## RABEP2, Rabaptin, RAB GTPase binding effector protein 2, Chlorocebus sabaeus

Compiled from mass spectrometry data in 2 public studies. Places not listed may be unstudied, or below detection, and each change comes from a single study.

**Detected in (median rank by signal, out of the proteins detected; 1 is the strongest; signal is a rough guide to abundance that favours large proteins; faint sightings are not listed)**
- Vero E6 cells; #3200 of 6100 (1 study)
- Vero E6 cells (Chlorocebus sabaeus with Severe acute respiratory syndrome coronavirus 2); #3300 of 6100 (1 study)
- COS-7 cells; #3800 of 7900 (1 study)